== Mus musculus Pde3b (cGMP-inhibited 3',5'-cyclic phosphodiesterase 3B) [Q61409] ==

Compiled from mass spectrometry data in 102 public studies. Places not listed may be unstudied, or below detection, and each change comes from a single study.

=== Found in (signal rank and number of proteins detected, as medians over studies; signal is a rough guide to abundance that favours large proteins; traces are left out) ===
* blood myeloid cells — rank 230 of 6000 (1 study)
* adipose tissue — rank 1700 of 6500 (1 study)
* epididymal white adipose tissue — rank 1700 of 6200 (3 studies, 1600 to 3100)
* microglia — rank 1700 of 6100 (8 studies, middle half 1500 to 1800)
* MIN6 cells — rank 1800 of 5600 (2 studies, 1500 to 2100)
* subcutaneous adipose tissue — rank 2000 of 6200 (2 studies, 1700 to 2200)
* pancreatic islets — rank 2200 of 7200 (4 studies, 2000 to 2500)
* subcutaneous white adipose tissue — rank 2200 of 6100 (3 studies, 1700 to 2600)
* brown adipose tissue — rank 1900 of 4700 (8 studies, middle half 1700 to 2100)
* gonadal adipose tissue — rank 2300 of 6400 (1 study)
* visceral adipose tissue — rank 2400 of 6300 (2 studies, 2200 to 2700)
* gonadal white adipocytes — rank 2800 of 7600 (1 study)
* cultured microglia — rank 2800 of 7000 (1 study)
* liver — rank 3100 of 5800 (34 studies, middle half 2800 to 3700)
* γδT17 cells — rank 3200 of 6100 (1 study)
* hepatocytes — rank 3600 of 7100 (2 studies, 2800 to 4500)
* T-cell blasts — rank 2900 of 4100 (1 study)
* CD4+ T cells — rank 3900 of 7200 (4 studies, 3400 to 4200)
* cytotoxic T cells — rank 3800 of 6800 (3 studies, 3600 to 4000)
* CD8+ T cells — rank 4000 of 6700 (7 studies, 2300 to 4800)
* skin fibroblasts — rank 3600 of 5400 (1 study)
* spinal cord macrophages — rank 4500 of 8400 (1 study)
* kidney — rank 4500 of 8200 (2 studies, 3300 to 5700)
* mast cells — rank 4300 of 6600 (1 study)
* Hepa 1-6 cells — rank 4700 of 7800 (1 study)
* colon — rank 5200 of 8800 (1 study)
* T cells — rank 4800 of 7400 (1 study)
* round spermatids — rank 4800 of 7000 (1 study)
* kidney glomerulus — rank 5400 of 8800 (1 study)
* blood progenitor cells — rank 5300 of 8300 (1 study)
* pancreas — rank 5500 of 7900 (1 study)
* brain — rank 6400 of 11000 (1 study)

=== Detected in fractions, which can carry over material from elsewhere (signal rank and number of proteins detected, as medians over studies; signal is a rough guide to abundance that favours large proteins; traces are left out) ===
* gonadal white adipocytes, culture medium — rank 1900 of 6900 (1 study)

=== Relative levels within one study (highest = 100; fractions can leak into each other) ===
* microglia 100, cultured microglia 34
* liver 100, kidney 50, brain 38
* kidney 100, gonadal adipose tissue 89, subcutaneous white adipose tissue 72, bone marrow 33, down to large intestine 22

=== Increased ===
* TLR9 ligand added vs none, in wild-type B cells stimulated with anti-IgM and anti-CD40, in splenic CD23+ B cells from mice, purified and stimulated in vitro: 1.4x (n=4)
* TLR9 ligand added vs none, in Rock1 knockout B cells stimulated with anti-IgM and anti-CD40, in splenic CD23+ B cells from mice, purified and stimulated in vitro: 1.5x (n=4)
* anti-CD40 (40 h) vs naive, in B cells purified from lymph nodes of adult C57BL/6 mice: quantified only in CD40 (n=3)
* quizartinib (24 h) vs untreated, in mouse Ba/F3 cells expressing FLT3-ITD with the insertion in the juxtamembrane domain: 1.8x (n=4)
* quizartinib (24 h) vs untreated, in mouse Ba/F3 cells expressing FLT3-ITD with the insertion in the tyrosine kinase domain: 1.9x (n=4)
* DSS colitis day 10 vs healthy, in decellularized extracellular matrix of colon from mice: 1.8x (n=5)
* high-fat diet-induced obesity vs chow-fed control, in inguinal white adipose tissue of adult male C57BL/6J mice: 1.7x (n=5)
* hepatocyte-specific Atg7 knockout vs control, in cytoplasmic fraction of livers from 3-month-old C57BL/6 mice: 1.9x
* hepatocyte Atg7 knockout with p62 S351A vs control, in cytoplasmic fraction of livers from 3-month-old C57BL/6 mice: 1.9x
* hepatocyte Atg7 knockout with p62 T352A vs control, in cytoplasmic fraction of livers from 3-month-old C57BL/6 mice: 1.6x
* IL-4 vs untreated, in cultured primary mouse mast cells: 1.7x (n=4)
* IgE and IL-4 vs untreated, in cultured primary mouse mast cells: 1.7x (n=4)
* IL-4 and IL-33 vs untreated, in cultured primary mouse mast cells: 1.6x (n=4)
* IgE, IL-4 and IL-33 vs untreated, in cultured primary mouse mast cells: 1.5x (n=4)

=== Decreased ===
* GATA-2 -77 enhancer mutant vs wild type, in FACS-sorted blood progenitor cells from mice: 1.6x (n=3)
* Compound 27 Elovl1 inhibitor (7 days) vs vehicle, in membrane fraction of bone marrow cells from INR leukemic mice co-cultured with bone marrow endothelial cells: 1.8x (n=3)
* CD3/CD28 activation for 24 h vs non-stimulated, empty vector, in primary CD4+ T cells from mice transduced with an empty vector: 1.9x (n=4)
* CD3/CD28 activation for 48 h vs non-stimulated, empty vector, in primary CD4+ T cells from mice transduced with an empty vector: 1.8x (n=4)
* CD3/CD28 stimulation for 48 h vs not stimulated, Foxk1 knockout, in CD8+ T cells from wild-type mice: 2.2x (n=4)
* 4 weeks high-fat diet then 4 weeks chow vs 8 weeks regular chow, in epididymal visceral white adipose tissue of mice: 8.7x (n=5)
* medium from Atg7 knockout adipocytes vs medium from wild type adipocytes, both on high-fat diet, in medium conditioned for 24 h by gonadal white adipose tissue adipocytes from high-fat-diet-fed mice: 2x (n=4)
* 6-AN/Cys@ZIF-8 (24 h) vs untreated, in mouse Hepa1-6 hepatoma cells: quantified only in control (n=4)
* Slc6a6 (TauT) knockout vs wild type, in Lin-negative leukemia stem cells sorted from spleens of leukemic mice: 4.2x (n=5)
* CCl4 vs olive oil control, in liver of male C57BL/6 mice: 1.3x (n=3)
* liver-specific Lonp1 knockout vs wild type, in liver of mice: 1.6x (n=3)
* Ndufs4 knockout vs non-targeting control, in allograft tumors of mouse melanoma cells grown in C57BL/6 mice: 1.8x (n=4)
* APP NL-G-F knock-in vs wild type, 12 months old, in CD11b-positive microglia isolated from cerebrum of mice: 2.2x (n=3)
* high-fat diet vs control diet, in visceral white adipose tissue of adult male C57BL/6 mice: 1.7x (n=6)

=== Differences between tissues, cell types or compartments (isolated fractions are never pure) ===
* kidney vs liver, ZT4, in Mus musculus nuclear extract: 5.2x lower (n=3)
* liver vs brain, in Mus musculus: 2.6x higher (n=2)
* lung vs liver, ZT7, in Mus musculus nuclear extract: quantified only in Liver ZT7 (n=3)
* lung vs liver, ZT10, in Mus musculus nuclear extract: quantified only in Liver ZT10 (n=3)

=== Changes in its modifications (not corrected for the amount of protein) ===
* S15 phosphorylation (Q61409): chronic insulin vs untreated, both insulin-stimulated, in mouse 3T3-L1 adipocytes differentiated in culture: 3.4x lower (n=4)
* S15 phosphorylation (Q61409): dexamethasone vs untreated, both insulin-stimulated, in mouse 3T3-L1 adipocytes differentiated in culture: 1.7x lower (n=4)
* S15 phosphorylation (Q61409): TNF vs untreated, both insulin-stimulated, in mouse 3T3-L1 adipocytes differentiated in culture: 1.7x lower (n=4)
* S15 phosphorylation (Q61409): antimycin A vs untreated, both insulin-stimulated, in mouse 3T3-L1 adipocytes differentiated in culture: 1.7x lower (n=4)
* S258 phosphorylation (Q61409): long-acting glucagon analogue vs vehicle, chow diet, in liver of mice: 3.2x higher (n=4)
* S258 phosphorylation (Q61409): 32 °C vs 37 °C, both in 350 mOsm/l medium, in quiescent primary lung fibroblasts from mice, grown to confluence in culture: 1.7x lower (n=2)
* S273 phosphorylation (Q61409): insulin stimulation vs no insulin, both untreated, in 3T3-L1 adipocytes differentiated in culture from fibroblasts: 4x higher (n=4)
* S273 phosphorylation (Q61409): insulin (100 nM, 10 min) vs no insulin, in control cells, in mouse 3T3-L1 adipocytes differentiated in culture: 7.3x higher (n=6)
* S273 phosphorylation (Q61409): insulin (100 nM, 10 min) vs no insulin, in dexamethasone-treated cells, in mouse 3T3-L1 adipocytes differentiated in culture: 2.3x higher (n=4)
* S273 phosphorylation (Q61409): insulin (100 nM, 10 min) vs no insulin, in MPQ-treated cells, in mouse 3T3-L1 adipocytes differentiated in culture: 7.2x higher (n=4)
* S273 phosphorylation (Q61409): insulin (100 nM, 10 min) vs no insulin, in antimycin A-treated cells, in mouse 3T3-L1 adipocytes differentiated in culture: 6.1x higher (n=4); this study has 3 more such comparisons
* S273 and/or S281 phosphorylation (Q61409): 32 °C vs 37 °C, both in 350 mOsm/l medium, in quiescent primary lung fibroblasts from mice, grown to confluence in culture: 1.4x lower (n=2)
* S274 phosphorylation (Q61409): BCNU and auranofin (2 h) vs untreated, both without insulin, in 3T3-L1 adipocytes differentiated in culture from fibroblasts: 2.9x higher (n=4)
* S274 phosphorylation (Q61409): insulin stimulation vs no insulin, both untreated, in 3T3-L1 adipocytes differentiated in culture from fibroblasts: 7x higher (n=4)
* S274 phosphorylation (Q61409): insulin (100 nM, 10 min) vs no insulin, in control cells, in mouse 3T3-L1 adipocytes differentiated in culture: 7.3x higher (n=6)
* S274 phosphorylation (Q61409): insulin (100 nM, 10 min) vs no insulin, in dexamethasone-treated cells, in mouse 3T3-L1 adipocytes differentiated in culture: 2.4x higher (n=4)
* S274 phosphorylation (Q61409): insulin (100 nM, 10 min) vs no insulin, in MPQ-treated cells, in mouse 3T3-L1 adipocytes differentiated in culture: 7.2x higher (n=4)
* S274 phosphorylation (Q61409): insulin (100 nM, 10 min) vs no insulin, in antimycin A-treated cells, in mouse 3T3-L1 adipocytes differentiated in culture: 6.2x higher (n=4); this study has 3 more such comparisons
* S277 phosphorylation (Q61409): chronic insulin vs untreated, both insulin-stimulated, in mouse 3T3-L1 adipocytes differentiated in culture: 2.7x lower (n=4)
* S296 phosphorylation (Q61409): BCNU and auranofin (2 h) vs untreated, both stimulated with insulin, in 3T3-L1 adipocytes differentiated in culture from fibroblasts: 1.8x lower (n=4)
* S296 phosphorylation (Q61409): insulin stimulation vs no insulin, both untreated, in 3T3-L1 adipocytes differentiated in culture from fibroblasts: 10x higher (n=4)
* S296 phosphorylation (Q61409): insulin (100 nM, 10 min) vs no insulin, in control cells, in mouse 3T3-L1 adipocytes differentiated in culture: 9.2x higher (n=6)
* S296 phosphorylation (Q61409): insulin (100 nM, 10 min) vs no insulin, in chronic insulin-treated cells, in mouse 3T3-L1 adipocytes differentiated in culture: 5.1x higher (n=4)
* S296 phosphorylation (Q61409): insulin (100 nM, 10 min) vs no insulin, in dexamethasone-treated cells, in mouse 3T3-L1 adipocytes differentiated in culture: 8.4x higher (n=4)
* S296 phosphorylation (Q61409): insulin (100 nM, 10 min) vs no insulin, in TNF-treated cells, in mouse 3T3-L1 adipocytes differentiated in culture: 13x higher (n=4); this study has 7 more such comparisons
* S296 phosphorylation (Q61409): norepinephrine (30 min) vs untreated, in isolated pancreatic islets of mice: 1.7x lower (n=3)
* S420 phosphorylation (Q61409): insulin (100 nM, 10 min) vs no insulin, in control cells, in mouse 3T3-L1 adipocytes differentiated in culture: 17x higher (n=6)
* S420 phosphorylation (Q61409): insulin (100 nM, 10 min) vs no insulin, in TNF-treated cells, in mouse 3T3-L1 adipocytes differentiated in culture: 19x higher (n=4)
* S421 phosphorylation (Q61409): insulin (100 nM, 10 min) vs no insulin, in control cells, in mouse 3T3-L1 adipocytes differentiated in culture: 25x higher (n=6)
* S421 phosphorylation (Q61409): insulin (100 nM, 10 min) vs no insulin, in chronic insulin-treated cells, in mouse 3T3-L1 adipocytes differentiated in culture: 12x higher (n=4)
* S421 phosphorylation (Q61409): insulin (100 nM, 10 min) vs no insulin, in dexamethasone-treated cells, in mouse 3T3-L1 adipocytes differentiated in culture: 55x higher (n=4)
* S421 phosphorylation (Q61409): insulin (100 nM, 10 min) vs no insulin, in MPQ-treated cells, in mouse 3T3-L1 adipocytes differentiated in culture: 32x higher (n=4); this study has 5 more such comparisons
* S425 phosphorylation (Q61409): insulin (100 nM, 10 min) vs no insulin, in antimycin A-treated cells, in mouse 3T3-L1 adipocytes differentiated in culture: 40x higher (n=4)
* S474 phosphorylation (Q61409): BCNU and auranofin (2 h) vs untreated, both stimulated with insulin, in 3T3-L1 adipocytes differentiated in culture from fibroblasts: 1.6x lower (n=4)
* S474 phosphorylation (Q61409): insulin stimulation vs no insulin, both untreated, in 3T3-L1 adipocytes differentiated in culture from fibroblasts: 41x higher (n=4)
* S474 phosphorylation (Q61409): insulin (100 nM, 10 min) vs no insulin, in control cells, in mouse 3T3-L1 adipocytes differentiated in culture: 30x higher (n=6)
* S474 phosphorylation (Q61409): insulin (100 nM, 10 min) vs no insulin, in chronic insulin-treated cells, in mouse 3T3-L1 adipocytes differentiated in culture: 11x higher (n=4)
* S474 phosphorylation (Q61409): insulin (100 nM, 10 min) vs no insulin, in dexamethasone-treated cells, in mouse 3T3-L1 adipocytes differentiated in culture: 44x higher (n=4)
* S474 phosphorylation (Q61409): insulin (100 nM, 10 min) vs no insulin, in MPQ-treated cells, in mouse 3T3-L1 adipocytes differentiated in culture: 39x higher (n=4); this study has 4 more such comparisons
* S507 phosphorylation (Q61409): insulin stimulation vs no insulin, both untreated, in 3T3-L1 adipocytes differentiated in culture from fibroblasts: quantified only in control insulin (n=4)
* S507 phosphorylation (Q61409): insulin (100 nM, 10 min) vs no insulin, in control cells, in mouse 3T3-L1 adipocytes differentiated in culture: quantified only in control insulin (n=6)
* S507 phosphorylation (Q61409): insulin (100 nM, 10 min) vs no insulin, in MPQ-treated cells, in mouse 3T3-L1 adipocytes differentiated in culture: quantified only in MPQ insulin (n=4)
* S507 phosphorylation (Q61409): dexamethasone vs untreated, both insulin-stimulated, in mouse 3T3-L1 adipocytes differentiated in culture: 3.4x lower (n=4)
* S507 phosphorylation (Q61409): TNF vs untreated, both insulin-stimulated, in mouse 3T3-L1 adipocytes differentiated in culture: 1.6x lower (n=4)
* S507 phosphorylation (Q61409): antimycin A vs untreated, both insulin-stimulated, in mouse 3T3-L1 adipocytes differentiated in culture: 1.7x lower (n=4)
* S512 phosphorylation (Q61409): BCNU and auranofin (2 h) vs untreated, both stimulated with insulin, in 3T3-L1 adipocytes differentiated in culture from fibroblasts: 1.9x higher (n=4)
* S512 phosphorylation (Q61409): insulin (100 nM, 10 min) vs no insulin, in control cells, in mouse 3T3-L1 adipocytes differentiated in culture: quantified only in control insulin (n=6)
* S512 phosphorylation (Q61409): insulin (100 nM, 10 min) vs no insulin, in dexamethasone-treated cells, in mouse 3T3-L1 adipocytes differentiated in culture: quantified only in dex insulin (n=4)
* S512 phosphorylation (Q61409): insulin (100 nM, 10 min) vs no insulin, in MPQ-treated cells, in mouse 3T3-L1 adipocytes differentiated in culture: quantified only in MPQ insulin (n=4)
* S512 phosphorylation (Q61409): dexamethasone vs untreated, both insulin-stimulated, in mouse 3T3-L1 adipocytes differentiated in culture: 1.7x lower (n=4); this study has 2 more such comparisons
* S536 phosphorylation (Q61409): BCNU and auranofin (2 h) vs untreated, both stimulated with insulin, in 3T3-L1 adipocytes differentiated in culture from fibroblasts: 1.6x lower (n=4)
* S536 phosphorylation (Q61409): insulin stimulation vs no insulin, both untreated, in 3T3-L1 adipocytes differentiated in culture from fibroblasts: 50x higher (n=4)
* S536 phosphorylation (Q61409): insulin (100 nM, 10 min) vs no insulin, in control cells, in mouse 3T3-L1 adipocytes differentiated in culture: 38x higher (n=6)
* S536 phosphorylation (Q61409): insulin (100 nM, 10 min) vs no insulin, in chronic insulin-treated cells, in mouse 3T3-L1 adipocytes differentiated in culture: 13x higher (n=4)
* S536 phosphorylation (Q61409): insulin (100 nM, 10 min) vs no insulin, in dexamethasone-treated cells, in mouse 3T3-L1 adipocytes differentiated in culture: 36x higher (n=4)
* S536 phosphorylation (Q61409): insulin (100 nM, 10 min) vs no insulin, in TNF-treated cells, in mouse 3T3-L1 adipocytes differentiated in culture: 40x higher (n=4); this study has 4 more such comparisons
* S538 phosphorylation (Q61409): insulin (100 nM, 10 min) vs no insulin, in control cells, in mouse 3T3-L1 adipocytes differentiated in culture: quantified only in control insulin (n=6)
* S538 phosphorylation (Q61409): insulin (100 nM, 10 min) vs no insulin, in dexamethasone-treated cells, in mouse 3T3-L1 adipocytes differentiated in culture: quantified only in dex insulin (n=4)
* S539 phosphorylation (Q61409): BCNU and auranofin (2 h) vs untreated, both stimulated with insulin, in 3T3-L1 adipocytes differentiated in culture from fibroblasts: 2.2x lower (n=4)
* S539 phosphorylation (Q61409): insulin stimulation vs no insulin, both untreated, in 3T3-L1 adipocytes differentiated in culture from fibroblasts: quantified only in control insulin (n=4)
* S550 phosphorylation (Q61409): insulin stimulation vs no insulin, both untreated, in 3T3-L1 adipocytes differentiated in culture from fibroblasts: quantified only in control insulin (n=4)
* S550 phosphorylation (Q61409): insulin (100 nM, 10 min) vs no insulin, in control cells, in mouse 3T3-L1 adipocytes differentiated in culture: 6.8x higher (n=6)
* S550 phosphorylation (Q61409): chronic insulin vs untreated, both insulin-stimulated, in mouse 3T3-L1 adipocytes differentiated in culture: 2.8x lower (n=4)
* S550 phosphorylation (Q61409): dexamethasone vs untreated, both insulin-stimulated, in mouse 3T3-L1 adipocytes differentiated in culture: 1.8x lower (n=4)
* S550 phosphorylation (Q61409): TNF vs untreated, both insulin-stimulated, in mouse 3T3-L1 adipocytes differentiated in culture: 1.7x lower (n=4)
* S581 phosphorylation (Q61409): dexamethasone vs untreated, both insulin-stimulated, in mouse 3T3-L1 adipocytes differentiated in culture: 1.7x lower (n=4)
* T380 phosphorylation (Q61409): insulin (100 nM, 10 min) vs no insulin, in dexamethasone-treated cells, in mouse 3T3-L1 adipocytes differentiated in culture: quantified only in dex insulin (n=4)
* T380 phosphorylation (Q61409): insulin (100 nM, 10 min) vs no insulin, in MPQ-treated cells, in mouse 3T3-L1 adipocytes differentiated in culture: quantified only in MPQ insulin (n=4)
* T410 phosphorylation (Q61409): norepinephrine (30 min) vs untreated, in isolated pancreatic islets of mice: 1.3x lower (n=3)